Title: eIF4G (Eukaryotic translation initiation factor 4G1, isoform B) in Drosophila melanogaster [A8DZ29]

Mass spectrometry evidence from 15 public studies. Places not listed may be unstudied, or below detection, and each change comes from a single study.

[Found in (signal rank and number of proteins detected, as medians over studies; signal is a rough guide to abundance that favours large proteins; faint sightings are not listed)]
S2R+ cells | rank 110 of 4200 (1 study)
S2 cells | rank 220 of 1400 (1 study)
whole body | rank 370 of 3100 (1 study)
S2 cells (Drosophila melanogaster with Cricket paralysis virus) | rank 290 of 1400 (1 study)
male accessory gland | rank 340 of 1500 (1 study)
embryo | rank 360 of 1600 (1 study)
midgut | rank 480 of 2400 (1 study)
testis | rank 740 of 5700 (1 study)
head | rank 780 of 5300 (1 study)
female reproductive tract | rank 870 of 1700 (1 study)

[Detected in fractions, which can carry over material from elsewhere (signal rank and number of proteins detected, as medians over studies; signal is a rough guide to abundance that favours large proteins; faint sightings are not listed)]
S2 cells, lipid droplets | rank 76 of 4100 (1 study)
L2-4 cells, final pellet | rank 320 of 3300 (1 study)
embryo, nucleus | rank 370 of 3600 (1 study)
L2-4 cells, membranes | rank 560 of 3900 (1 study)
L2-4 cells, soluble nuclear extract | rank 690 of 3800 (1 study)
L2-4 cells, chromatin | rank 720 of 3400 (1 study)
L2-4 cells, cytoplasm | rank 750 of 3300 (1 study)

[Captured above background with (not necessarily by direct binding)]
Hrp48-GFP pull-down vs GFP alone — anti-GFP pull-downs from ovaries of transgenic Drosophila melanogaster flies — 5.3x (n=3)
Vasa-GFP pull-down vs GFP alone — anti-GFP pull-downs from ovaries of transgenic Drosophila melanogaster flies — 3.9x (n=3)
Myc-Mkrn1 pull-down vs Myc-GFP pull-down — anti-Myc pull-downs from Drosophila S2R+ cells — 2.1x (n=3, technical repeats)
5' cap0 dsRNA vs 5' hydroxyl dsRNA — nucleic acid affinity pull-downs from lysates of whole Drosophila melanogaster flies — 3x (n=3)
SmD3::HA pull-down vs no-tag control — anti-HA pull-downs from wing imaginal discs of third-instar Drosophila melanogaster larvae — 19x (n=4)